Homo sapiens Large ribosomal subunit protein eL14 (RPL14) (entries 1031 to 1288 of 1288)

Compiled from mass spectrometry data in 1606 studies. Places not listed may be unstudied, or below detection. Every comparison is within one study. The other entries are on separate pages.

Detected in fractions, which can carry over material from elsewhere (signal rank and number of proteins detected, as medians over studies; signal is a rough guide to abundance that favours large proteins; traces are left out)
KOPN-8 cells, cell surface  rank 360 of 2100 (1 study)
SK-N-AS cells, plasma membrane  rank 520 of 4400 (1 study)
induced pluripotent stem cells, culture medium  rank 320 of 1600 (1 study)
Caco-2 cells, culture medium  rank 360 of 2000 (1 study)
iPSC-derived astrocytes, extracellular vesicles  rank 490 of 3600 (1 study)
SK-BR-3 cells, membranes  rank 400 of 2500 (1 study)
SW480 cells, extracellular vesicles  rank 370 of 2000 (1 study)
kidney tubulointerstitium, extracellular matrix-enriched fraction  rank 320 of 1500 (1 study)
MIA PaCa-2 cells, membranes  rank 400 of 2300 (1 study)
PC-3 cells, membranes  rank 570 of 4600 (1 study)
lung fibroblasts, extracellular matrix  rank 250 of 850 (1 study)
HD-MB03 cells, nucleus  rank 400 of 2200 (1 study)
TOM-1 cells, cell surface  rank 420 of 2300 (1 study)
KBM-7 cells, chromatin  rank 500 of 3200 (1 study)
ARPE-19 cells, late endosomes  rank 430 of 2400 (1 study)
skin, amyloid fibril extract  rank 380 of 1900 (1 study)
A549 cells, late endosomes (Homo sapiens with Influenza A virus)  rank 760 of 7200 (1 study)
NCI-H358 tumoroids, extracellular matrix extract  rank 460 of 2500 (1 study)
HEK293T cells, mitochondria  rank 480 of 2800 (3 studies, 460 to 640)
HL-60 cells, nucleus  rank 400 of 1900 (1 study)
brain microvascular endothelial cells, extracellular vesicles  rank 430 of 2200 (2 studies, 320 to 550)
HCT116 cells, mitochondria  rank 490 of 2700 (1 study)
SUP-B15 cells, cell surface  rank 450 of 2300 (1 study)
IMR-90 cells, lysosomes  rank 340 of 1300 (1 study)
SH-SY5Y cells, cell surface  rank 450 of 2300 (1 study)
REH cells, cell surface  rank 450 of 2300 (1 study)
PLB-985 cells, extracellular vesicles (Homo sapiens with Aspergillus fumigatus)  rank 370 of 1500 (1 study)
BJ fibroblasts, protein aggregates  rank 370 of 1500 (1 study)
apoptotic bodies, extracellular vesicles  rank 450 of 2200 (1 study)
fibroblasts, mitochondria  rank 460 of 2300 (1 study)
KG-1a cells, SMA-resistant membranes  rank 500 of 2700 (1 study)
circulating angiogenic cells, culture medium  rank 330 of 1100 (1 study)
HIPEC cells, extracellular vesicles (Homo sapiens with Human betaherpesvirus 5)  rank 470 of 2300 (1 study)
colorectal cancer cell lines, culture medium  rank 640 of 4100 (1 study)
HAP1 cells, nucleus  rank 500 of 2400 (1 study)
HaCaT cells, culture medium  rank 380 of 1300 (1 study)
pancreatic stellate cells, cell surface  rank 440 of 1800 (1 study)
HCT116 cells, cytoplasm  rank 590 of 3000 (2 studies, 370 to 800)
MEG-01 cells, secretome  rank 520 of 2300 (1 study)
K562 cells, lysosomes  rank 670 of 3700 (1 study)
MDA-MB-231 cells, culture medium  rank 600 of 3000 (1 study)
adipocytes, mitochondria  rank 500 of 2000 (1 study)
pancreatic stellate cells, culture medium  rank 510 of 2100 (1 study)
pancreatic cancer cell lines, culture medium  rank 730 of 4100 (1 study)
fetal cortex cerebroids, cellular CHAPS-soluble fraction  rank 590 of 2700 (1 study)
HIPEC cells, extracellular vesicles  rank 540 of 2200 (1 study)
PLB-985 cells, extracellular vesicles  rank 450 of 1500 (1 study)
MCF10A cells, extracellular vesicles  rank 530 of 2100 (1 study)
Caco-2 cells, extracellular vesicles  rank 490 of 1700 (1 study)
Expi293F cells, extracellular vesicles  rank 650 of 2900 (1 study)
amniotic fluid, extracellular vesicles  rank 780 of 4100 (2 studies, 490 to 1100)
K562 cells, lysosomal insoluble fraction  rank 740 of 3600 (1 study)
lung cancer cell lines, culture medium  rank 810 of 4100 (1 study)
trophectoderm stem cells, nanovesicles  rank 590 of 2100 (1 study)
SEM cells, cell surface  rank 630 of 2400 (1 study)
angular gyrus, Sarkosyl-soluble fraction  rank 820 of 4000 (1 study)
MCF-12F cells, mitochondria  rank 600 of 2100 (1 study)
iPSC-derived cortical neurons, insoluble fraction  rank 740 of 3200 (1 study)
cancer-associated fibroblasts, culture medium  rank 840 of 4100 (1 study)
metastatic melanoma tissue, extracellular vesicles  rank 1100 of 6000 (1 study)
lung, soluble fraction  rank 670 of 2300 (1 study)
fibroblasts, cytosol  rank 1100 of 6100 (1 study)
DOK cells, migrasomes  rank 680 of 2300 (1 study)
HAP1 cells, mitochondria  rank 750 of 2700 (1 study)
NCI-H358 cells in decellularized lung scaffold, extracellular matrix extract (Homo sapiens with Rattus norvegicus)  rank 810 of 3000 (1 study)
fibroblasts, cytosol (Homo sapiens with Murine respirovirus)  rank 1200 of 5900 (1 study)
pancreatic cancer cell lines, cell surface  rank 940 of 3600 (1 study)
LNCaP cells, extracellular vesicles  rank 980 of 3800 (1 study)
RPE1 cells, chromatin  rank 1100 of 4600 (1 study)
iPSC-derived motor neurons, synaptosomes  rank 950 of 3300 (1 study)
PC-3 cells, extracellular vesicles  rank 1000 of 3600 (1 study)
brain white matter, myelin  rank 1200 of 4600 (1 study)
bronchial epithelial cells, mucus  rank 1100 of 4000 (1 study)
HEK293 cells, soluble fraction  rank 1200 of 4300 (1 study)
HBEC34-KT cells, culture medium  rank 1300 of 5000 (1 study)
SW480 cells, culture medium  rank 1400 of 5100 (1 study)
retina, lysis buffer extract  rank 1300 of 4400 (1 study)
IMR-90 cells, soluble fraction  rank 2000 of 7100 (1 study)

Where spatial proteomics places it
ribosome  Flp-In 293 cells, U2OS cells, SGBS adipocytes, THP-1 cells, iNeurons, CFBE41o- cells

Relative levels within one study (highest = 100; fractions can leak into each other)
thyroid cancer cells 100, pleura cancer cell lines 80, haematopoietic and lymphoid cancer cell lines 77, kidney cancer cell lines 72, down to endometrium cancer cell lines 32
induced pluripotent stem cells 100, cortical neurons 49, neural progenitor cells 46
hepatocytes 100, hepatic stellate cells 87, liver sinusoidal endothelial cells 70, Kupffer cells 40
HT-29 cells 100, induced pluripotent stem cells 74, RKO cells 48
BEL-1 cells cell surface 100, RS4;11 cells cell surface 58, EBV B lymphoblastoid cells cell surface 54, KOPN-8 cells cell surface 52, down to SEM cells cell surface 25
SD-1 cells 100, HL-60 cells 90, KG-1a cells 69, EOL-1 cells 67, down to SET-2 cells 40
MKN cells 100, NUGC cells 66, HFE cells 36
pelvis 100, vertebra 61, skull 46
stromal vascular fraction 100, white adipose tissue 41, adipocytes 32
PLC/PRF/5 cells 100, HLF cells 99, HuH-6 cells 96, HuH-1 cells 94, down to SNU-387 cells 49
AsPC-1 cells 100, Panc 10.05 cells 70, HPAC cells 46, PANC-1 cells 46, down to MIA PaCa-2 cells 32
PLC/PRF/5 cells 100, HLF cells 98, Huh-6 cells 96, PH5CH-LTm cells 94, down to SNU-387 cells 49
pancreatic stellate cells 100, PANC-1 and stellate cell co-culture 14, PANC-1 cells 13
pancreatic stellate cells 100, PANC-1 cells 23, PANC-1 and stellate cell co-culture 18
bone marrow reticulocytes 100
fractions of DiFi cells: non-vesicular fraction 100, heavy extracellular vesicles 14
fractions of HEK293T cells: microsomes 100, REEP5-positive ER membrane vesicles 29, whole 19
fractions of HEK293T cells: microsomes 100, SEC61b-positive ER membrane vesicles 22, whole 13
fractions of MDA-MB-231 cells: small extracellular vesicles 100, blebbisomes 70, motile vesicles 47, large extracellular vesicles 36

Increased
human 22Rv1 prostate cancer cells; PeS-9 (4 µM, 48 h) vs DMSO vehicle: 1.9-fold (n=3)
primary B cells isolated from human peripheral blood and cultured; EBV infection (4 days) vs uninfected: 1.4-fold (n=3)
primary B cells isolated from human peripheral blood and cultured; EBV infection (7 days) vs uninfected: 1.3-fold (n=3)
primary B cells isolated from human peripheral blood and cultured; EBV infection (28 days) vs uninfected: 1.3-fold (n=3)
primary chronic lymphocytic leukemia B cells from peripheral blood of patients, cultured ex vivo; 48 h after BCR stimulation vs before stimulation: 5-fold (n=6)
primary chronic lymphocytic leukemia B cells from peripheral blood of patients, cultured ex vivo; 96 h after BCR stimulation vs before stimulation: 14-fold (n=6)
human HEK293 cells; formalin fixation vs fresh-frozen, 120 min heat incubation: 1.7-fold (n=4)
human HEK293 cells; MFN2-FLAG re-expression vs MFN2 knockout: 1.5-fold (n=5)
human HEK293T cells; MG132 vs DMSO in cysteine-free medium: 2-fold (n=4)
immature hepatocytes (day 16 of differentiation) derived from human embryonic stem cells; HNF4A DNA-binding domain deletion vs wild type, at day 16: 2.3-fold (n=4)
human HT-29 colorectal adenocarcinoma cells; 25 µM mitragynine (24 h) vs DMSO vehicle: 1.6-fold (n=5)
human HT-29 colorectal adenocarcinoma cells; 50 µM mitragynine (24 h) vs DMSO vehicle: 2.1-fold (n=5)
human Huh7 hepatoma cells; MERS-CoV infection (24 h) vs mock: 1.4-fold (n=3)
human Huh7 cells; 10 µM DUBTAC A1 (48 h) vs DMSO: 1.5-fold (n=3)
human Huh7.5 hepatoma cells transduced with lentivirus; Zika virus infection vs mock, in empty-vector control cells: 2.2-fold (n=4)
human hiPSC-derived Ngn2-induced neurons vs human hiPSCs; Ngn2-induced neurons (18 days) vs hiPSCs: 6.7-fold (n=2)
day-12 induced neurons derived from human H9 embryonic stem cells; ATG12 knockout vs wild type: 1.6-fold (n=3)
small extracellular vesicles from the supernatant of human iPSC-derived astrocytes; JC polyomavirus infection (day 14) vs mock infection: 2.2-fold (n=4)
small extracellular vesicles from the supernatant of human iPSC-derived astrocytes; JC polyomavirus infection (day 21) vs mock infection: 2.8-fold (n=4)
small extracellular vesicles from the supernatant of human iPSC-derived astrocytes; JC polyomavirus infection (day 28) vs mock infection: 2.1-fold (n=4)
human Ff-I01 iPSCs differentiated into hepatocyte-like cells in 2D culture; day 11 of differentiation vs day 0 iPSCs: 1.4-fold (n=3)
human Ff-I01 iPSCs differentiated into hepatocyte-like cells in 2D culture; day 17 of differentiation vs day 0 iPSCs: 1.5-fold (n=2)
human Ff-I01 iPSCs differentiated into hepatocyte-like cells in 2D culture; day 21 of differentiation vs day 0 iPSCs: 1.8-fold (n=3)
human Jurkat T cells; activation for 18 h vs unstimulated: 2.2-fold (n=3)
human K562 chronic myeloid leukemia cells and their imatinib-resistant derivative ImR; imatinib-resistant ImR vs parental K562, both drug-free: 1.3-fold (n=4)
RIPA-insoluble protein fraction of human liver tissue; severe alcohol-related hepatitis vs healthy liver: 2.2-fold (n=11)
membrane proteins from human lung adenocarcinoma cell lines; CL1-5 cell line vs CL1-0 cell line: 1.6-fold (n=3)
airway cells laser-microdissected from human lung tissue sections; fibrotic uninvolved airways vs non-fibrotic control airways: 3-fold (n=6)
airway cells laser-microdissected from human lung tissue sections; fibrotic honeycomb airways vs non-fibrotic control airways: 3.3-fold (n=6)
laser-microdissected cells from FFPE lymph node tissue of a patient with composite lymphoma; classical Hodgkin lymphoma cells vs small lymphocytic lymphoma cells: 2.1-fold (n=4, technical repeats)
human MDA-MB-231BR breast cancer cells; Plasmax vs DMEM culture medium: quantified only in Plasmax (n=3)
WHO grade I meningioma tumour tissue from patients; formalin-fixed paraffin-embedded vs fresh frozen preservation: 2-fold (n=8)
single human PC3 prostate cancer cells; cisplatin-induced drug-resistant cells vs parental: 7.5-fold (n=72)
human induced pluripotent stem cell-derived retinal pigment epithelium monolayers; 48 h after enzymatic dissociation vs undissociated monolayer: 1.7-fold (n=3)
human thymus tissue; type B3 thymoma vs type A thymoma: 2.1-fold (n=5)

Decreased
human A549 lung carcinoma cells (lysate); actinomycin D + nutlin-3a vs untreated: 1.7-fold (n=3)
extracellular vesicles isolated from human amniotic fluid; term vs second trimester gestation: 2-fold (n=6)
chromatin fraction of human BLaER1 cells; 24 h after induction vs uninduced, both DMSO vehicle: 1.5-fold (n=3)
brain organoids derived from human induced pluripotent stem cells; prototypic OROV BeAn infection vs mock: 2.1-fold (n=3)
human BT-549 breast cancer cells vs human MCF-10A breast epithelial cells; BT-549 triple-negative breast cancer cells vs non-tumorigenic MCF-10A cells: 1.7-fold (n=9)
chronically stimulated human primary CD8+ T cells expanded in culture; TWS119 (7 µmol/L) vs DMSO: 5.9-fold (n=3)
human cerebral organoids derived from stem cells; day 43 vs day 0 of differentiation: 1.6-fold (n=4)
10-week cortical organoids differentiated from human induced pluripotent stem cells vs human induced pluripotent stem cells (UCLiOO017-A-1 line); cortical organoids (IDMA medium) vs undifferentiated iPSCs: 2.1-fold (n=3)
10-week cortical organoids differentiated from human induced pluripotent stem cells vs human induced pluripotent stem cells (UCLiOO017-A-1 line); cortical organoids (BrainPhys medium) vs undifferentiated iPSCs: 2.4-fold (n=3)
cultured human cells; FBL knockdown vs scrambled control, 96 h: 1.4-fold (n=3)
human neural stem cells differentiated in culture for 14 days vs human neural stem cells in culture; 14 days of differentiation (PBS) vs undifferentiated: 1.7-fold (n=3)
human neocortex-derived neuroepithelial stem cell cultures; 90 days of differentiation vs undifferentiated stem cells: 3.5-fold (n=3)
embryoid bodies differentiated from human H9 embryonic stem cells vs human H9 embryonic stem cells; embryoid body differentiation vs undifferentiated stem cells: 1.4-fold (n=3)
embryoid bodies differentiated from human HS980 embryonic stem cells vs human HS980 embryonic stem cells; embryoid body differentiation vs undifferentiated stem cells: 1.4-fold (n=3)
microdissected parenchymal regions of pancreas from pancreatic ductal adenocarcinoma patients; neoplastic parenchyma vs histologically healthy acinar parenchyma: 2.7-fold (n=9)
human HaCaT keratinocyte cell line; conditioned medium from UVA-irradiated NHEK vs from non-irradiated NHEK: 1.9-fold (n=7)
human HCT116 colorectal cancer cells; CSC-enriched spheroids in serum-free 3D culture vs adherent parental cells in serum-containing medium: 2.2-fold (n=3)
crude chromatin fraction of human HEK293 cells; heat shock vs control: 1.7-fold (n=3)
human HEK293T cells; chronic heat stress 39 °C for 4 days vs 37 °C, wild type: 1.6-fold (n=3)
human HEK293T cells; chronic heat stress 39 °C for 4 days vs 37 °C, Hsp90α knockout: 1.5-fold (n=3)
human induced pluripotent stem cells undergoing hepatogenic differentiation; day 12 of hepatogenic differentiation vs day 0 undifferentiated: 1.9-fold (n=4)
human induced pluripotent stem cells undergoing hepatogenic differentiation; day 12 of HC3X differentiation vs day 0 undifferentiated: 1.9-fold (n=4)
human induced pluripotent stem cells undergoing hepatogenic differentiation; day 20 of HC3X differentiation vs day 0 undifferentiated: 1.9-fold (n=4)
hepatic progenitor cells (day 9 of differentiation) derived from human embryonic stem cells; HNF4A DNA-binding domain deletion vs wild type, at day 9: 1.6-fold (n=4)
human hTERT RPE-1 retinal pigment epithelial cells; ionizing radiation-induced senescence vs proliferating cells: 1.7-fold (n=4)
human Huh7 hepatoma cells; SARS-CoV infection (48 h) vs mock: 1.7-fold (n=3)
human imBMEP-A immortalized bone marrow erythroid progenitor cells; day 7 vs day 0 of differentiation: 2.1-fold (n=8)
induced hepatocytes differentiated from human iPSCs in culture vs human induced pluripotent stem cells; induced hepatocytes vs iPSCs, both control: 1.5-fold (n=5)
human iPSC-derived NGN2-induced glutamatergic neurons; differentiation time point 10 vs time point 1: 2-fold (n=2)
H9 human embryonic stem cells differentiating into induced neurons by NGN2 induction; day 4 vs day 0 of neuronal differentiation: 1.6-fold (n=2)
H9 human embryonic stem cells differentiating into induced neurons by NGN2 induction; day 6 vs day 0 of neuronal differentiation: 1.8-fold (n=2)
H9 human embryonic stem cells differentiating into induced neurons by NGN2 induction; day 8 vs day 0 of neuronal differentiation: 1.7-fold (n=2)
H9 human embryonic stem cells differentiating into induced neurons by NGN2 induction; day 10 vs day 0 of neuronal differentiation: 1.8-fold (n=2)
H9 human embryonic stem cells differentiating into induced neurons by NGN2 induction; day 12 vs day 0 of neuronal differentiation: 1.9-fold (n=2)
human iPSC-derived NGN2-induced glial-free excitatory neurons (igNeurons) differentiated from iPSCs; 9 days of differentiation vs undifferentiated iPSCs: 3.2-fold (n=3)
human iPSC-derived NGN2-induced glial-free excitatory neurons (igNeurons) differentiated from iPSCs; day 40 neurons vs undifferentiated iPSCs: 5.6-fold (n=3)
human iPSC-derived cells carrying doxycycline-inducible NGN2, cultured feeder-free; day 7 of neuronal induction vs undifferentiated iPSCs: 1.8-fold (n=3)
human iPSC-derived cells carrying doxycycline-inducible NGN2, cultured feeder-free; day 14 of neuronal induction vs undifferentiated iPSCs: 1.8-fold (n=3)
human iPSC-derived cardiomyocytes; day 60 vs day 5 of maturation, wild type: 2.1-fold (n=3)
human iPSC-derived cardiomyocytes; day 60 vs day 5 of maturation, cTnC D65A mutant: 2.8-fold (n=3)
human induced pluripotent stem cells differentiated into keratinocytes in culture; day 17 of differentiation vs day 0: 1.6-fold (n=5)
human KOLF2.1J iPSCs differentiated into neurons in culture; day 10 of neuronal differentiation vs undifferentiated iPSCs: 1.6-fold (n=5)
human KOLF2.1J iPSCs differentiated into neurons in culture; day 14 of neuronal differentiation vs undifferentiated iPSCs: 1.7-fold (n=5)
human KOLF2.1J iPSCs differentiated into neurons in culture; day 21 of neuronal differentiation vs undifferentiated iPSCs: 1.8-fold (n=5)
human KOLF2.1J iPSCs differentiated into neurons in culture; day 28 of neuronal differentiation vs undifferentiated iPSCs: 1.9-fold (n=5)
human NGN3-inducible iPSC-derived neurons (NGN3m line) differentiated in culture; day 5 vs day 3 of doxycycline-induced NGN3 differentiation: 1.6-fold (n=3)
human jejunal enteroids derived from adult stem cells; apical-out suspension culture vs Matrigel culture, both in differentiation medium for 6 days: 2.3-fold (n=4)
immortalized human KM155C25 skeletal muscle satellite cells; differentiation day 1 (24 h) vs proliferating myoblasts (day -1): 1.3-fold (n=3)
immortalized human KM155C25 skeletal muscle satellite cells; differentiation day 3 (72 h) vs proliferating myoblasts (day -1): 1.9-fold (n=3)
immortalized human KM155C25 skeletal muscle satellite cells; differentiation day 4 (96 h) vs proliferating myoblasts (day -1): 2-fold (n=3)
human LUHMES cells differentiated towards neurons in culture; day 15 of differentiation vs day 0, wild type: 2.4-fold (n=3)
human MCF-7 breast cancer cells FACS-sorted from 3D spheroids; co-culture with neural progenitor cells vs spheroids alone: 1.9-fold (n=4)
human MDA-MB-231 breast cancer cells; palbociclib (7 days) vs DMSO, in serum-containing medium: 1.6-fold (n=2)
human MDA-MB-231 breast cancer cells; palbociclib (7 days) vs DMSO, serum-free medium for the last 24 h: 1.3-fold (n=3)
serum-free culture medium of human MDA-MB-231 breast cancer cells; palbociclib (7 days) vs DMSO: 1.5-fold (n=3)
human MDA-MB-231 breast cancer cells vs human MCF-10A breast epithelial cells; MDA-MB-231 triple-negative breast cancer cells vs non-tumorigenic MCF-10A cells: 1.7-fold (n=9)
extracellular vesicles secreted by human MOLM-14 acute myeloid leukemia cells; 100 nM crenolanib vs DMSO control: 3.9-fold (n=3)
extracellular vesicles secreted by human MOLM-14 acute myeloid leukemia cells; 10 nM crenolanib plus 50 nM HPI-1 vs DMSO control: 3.3-fold (n=3)
immortalized human skeletal muscle cells (7304.1 line) in differentiation medium vs immortalized human skeletal muscle cells (7304.1 line) in proliferation medium; differentiation medium vs proliferation medium: 2.1-fold (n=3)
neural progenitor cells differentiated from human induced pluripotent stem cells vs human induced pluripotent stem cells; neural progenitor cells vs pluripotent stem cells: 2.1-fold (n=6)
3D neural stem cell spheroids derived from human SBAD2 iPSCs by neural induction vs human SBAD2 induced pluripotent stem cells; day 21 neural stem cells vs day 0 iPSCs: 4.8-fold (n=5)
formalin-fixed paraffin-embedded pancreas tissue from people; acinar cell carcinoma vs normal: 1.7-fold (n=9)
formalin-fixed paraffin-embedded pancreas tissue from people; pancreatoblastoma vs normal: 1.5-fold (n=9)
formalin-fixed paraffin-embedded pancreas tissue from people; pancreatic ductal adenocarcinoma vs normal: 2.9-fold (n=9)
human PaTu-8902 pancreatic cancer cells; 5 uM brequinar (24 h) vs DMSO: 1.4-fold (n=3)
human PaTu-8902 pancreatic cancer cells; 5 uM brequinar (7 days) vs DMSO: 2.2-fold (n=3)
human PaTu-8988T pancreatic cancer cells; 5 uM brequinar (24 h) vs DMSO: 1.5-fold (n=3)
human ReNcell neural stem cells differentiated into neurons; day 8 vs day 0 of neuronal induction, 2D culture: 1.6-fold (n=2)
human ReNcell neural stem cells differentiated into neurons; day 18 vs day 0 of neuronal induction, 2D culture: 1.6-fold (n=2)
human RKO colorectal cancer cells; miR-497-5p mimic vs negative control mimic: 1.5-fold (n=3)
human SH-SY5Y neuroblastoma cells; retinoic acid then retinoic acid plus TPA in 10% FBS for 6 days vs undifferentiated: 1.8-fold (n=3)
human SH-SY5Y neuroblastoma cells; retinoic acid then retinoic acid plus TPA in 3% FBS for 6 days vs undifferentiated: 1.5-fold (n=3)
human SKOV3-IP1 ovarian cancer cells; 500 nM decitabine vs untreated: 1.6-fold (n=3)
sonicate fluid from arthroplasty components removed at revision surgery from people; periprosthetic joint infection vs non-infectious arthroplasty failure: 1.5-fold (n=24)
patient-derived SU-DIPGXIII diffuse midline glioma cells; FB23-2 (8 µM, 24 h) vs DMSO: 1.8-fold (n=3)
postoperative abdominal drain fluid from patients after pancreatic surgery; postoperative leakage vs no leakage, day 3 after surgery: 2.5-fold (n=14)
human SW620 colorectal cancer cells; oxaliplatin vs untreated, both with OGT knockdown: 3.4-fold (n=3)
culture supernatant of human THP-1 cells; TNF plus cycloheximide (24 h) vs before treatment: 2.3-fold (n=4)
decalcified lumbar vertebral cancellous bone from human cadavers; osteoblastic vs osteolytic prostate cancer bone metastasis: 1.7-fold (n=14)
human WPMY-1 prostate stromal cells; miR-141 overexpression vs scrambled control: 1.6-fold (n=3)

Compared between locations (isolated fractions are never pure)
Homo sapiens A549 cells; late vs early endosomes, infected without amphotericin B: 1.5-fold lower (n=3)
Homo sapiens; primary adipocytes vs stromal vascular fraction: 2.8-fold lower (n=7)
Homo sapiens; blood outgrowth endothelial cells vs umbilical vein endothelial cells, both untreated: 1.7-fold higher (n=3)
extracellular vesicles isolated by density gradient from postmortem brain tissue of individuals with Alzheimer's disease; density fraction 8 vs fraction 1: 4.9-fold higher (n=5)
Homo sapiens cardiac progenitor cells extracellular vesicles; P1 subpopulation vs unfractionated bulk sEVs: 2.6-fold lower (n=4)
Homo sapiens cardiac progenitor cells extracellular vesicles; P3 subpopulation vs unfractionated bulk sEVs: 2-fold lower (n=4)
Homo sapiens CD4+ T cells; nucleus vs cytosol, resting cells: 1.7-fold lower (n=3)
Homo sapiens CD4+ T cells; membrane/organelle fraction vs cytosol, resting cells: 2.1-fold lower (n=3)
Homo sapiens cultured cells; nucleus vs cytoplasm in mock-infected cells: 2.3-fold higher (n=4)
conditioned medium of human DiFi colorectal cancer cells; supermeres vs extracellular vesicle pellet, 2D culture: quantified only in EV pellet 2D (n=3)
conditioned medium of human DiFi colorectal cancer cells; exomeres vs extracellular vesicle pellet, 3D culture: quantified only in EV pellet 3D (n=3)
conditioned medium of human DiFi colorectal cancer cells; supermeres vs extracellular vesicle pellet, 3D culture: quantified only in EV pellet 3D (n=3)
conditioned medium of human DiFi colorectal cancer cells grown in a 3D hollow-fiber bioreactor; non-vesicular fraction vs small EVs: quantified only in Non-vesicular (n=4)
Homo sapiens; fibroblasts vs iPSCs: 1.4-fold lower (n=3)
Homo sapiens; foreskin fibroblasts vs H9 embryonic stem cells: 1.6-fold lower (n=3)
Homo sapiens; foreskin fibroblasts vs HS980 embryonic stem cells: 1.4-fold lower (n=3)
FFPE IDH-wild-type glioblastoma tissue sections; yellow vs red HAVOC partition: 1.6-fold lower (n=3)
Homo sapiens HEK293F cells; nuclear fraction vs cytoplasmic fraction: 1.6-fold lower (n=4)
human HEK293T cells expressing cleavable epitope-tagged REEP5; microsomes vs cell lysate: 5-fold higher (n=3)
human HEK293T cells expressing cleavable epitope-tagged SEC61b; microsomes vs cell lysate: 7.5-fold higher (n=3)
Homo sapiens; low-density vs normal-density neutrophils, both from G-CSF-treated donors: 2.3-fold higher (n=6)
extracellular vesicles from human MDA-MB-231 breast cancer cells; MoVes vs small EVs: 2.1-fold lower (n=3)
Homo sapiens; ductal organoids vs exocrine tissue: 6.5-fold higher (n=2)
Homo sapiens; islets vs exocrine tissue, non-pregnant: 2.6-fold lower (n=6)
Homo sapiens; PC3 vs 22RV1 cells, both vehicle controls in full medium: 2.9-fold higher (n=2)
Homo sapiens; RKO cells vs iPSCs: 1.5-fold lower (n=3)
Homo sapiens; skull vs pelvis: 2.1-fold lower (n=15)
Homo sapiens; subacromial bursa vs supraspinatus tendon: 1.9-fold higher (n=7)
human SW480 colorectal cancer cells; small extracellular vesicles vs cell lysate: 2.9-fold lower (n=3)
human SW480 colorectal cancer cells; large extracellular vesicles vs cell lysate: 3-fold lower (n=3)
human SW620 colorectal cancer cells; small extracellular vesicles vs cell lysate: 11-fold lower (n=3)
human SW620 colorectal cancer cells; large extracellular vesicles vs cell lysate: 4.1-fold lower (n=3)
Homo sapiens trophectoderm stem cells; extracellular vesicles vs whole cell lysate: 1.5-fold higher (n=6)
Homo sapiens; whole adipose tissue vs stromal vascular fraction: 2.3-fold lower (n=7)

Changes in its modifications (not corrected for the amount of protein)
K177 acetylation (P50914): human JJN3 multiple myeloma cells; KANSL2 knockout vs wild type: 1.6-fold higher (n=4)
K199 acetylation (P50914): human JJN3 multiple myeloma cells; KANSL2 knockout vs wild type: 1.7-fold higher (n=4)
K204 acetylation (P50914): human JJN3 multiple myeloma cells; KANSL2 knockout vs wild type: 1.3-fold higher (n=4)
S139 phosphorylation (P50914): human Jurkat T cells; activation for 6 h vs unstimulated: 2.1-fold higher (n=3)
S139 phosphorylation (P50914): human MDA-MB-231 breast cancer cells; 500 nM HSND80 (24 h) vs DMSO: 2.2-fold lower (n=4)
S139 phosphorylation (P50914): human MM.1S multiple myeloma cells; z-VAD-FMK added to carfilzomib vs carfilzomib alone: 2-fold lower (n=3)
S139 phosphorylation (P50914): human retinal pigment epithelial cells; okadaic acid vs untreated: 1.9-fold lower (n=3)
S139 phosphorylation (P50914): human RPE1 epithelial cells; DYRK1B-SFB overexpression (doxycycline, 36 h) vs DYRK1B control line: 2.6-fold lower (n=2)
S139 phosphorylation (P50914): human RPE-1 retinal pigment epithelial cells; DYRK1A(WT)-SFB overexpression vs parental: 2.2-fold lower (n=4)
S139 phosphorylation (P50914): CMAS knockout THP-1 macrophages stimulated with LPS; lipid-tethered Siglec-9 glycopolypeptide vs vehicle, both with LPS for 5 min: 1.5-fold lower (n=3)
S170 phosphorylation (P50914): human BL-2 Burkitt lymphoma cells; 30 min anti-IgM stimulation vs unstimulated, both with DMSO solvent: 1.7-fold higher (n=2)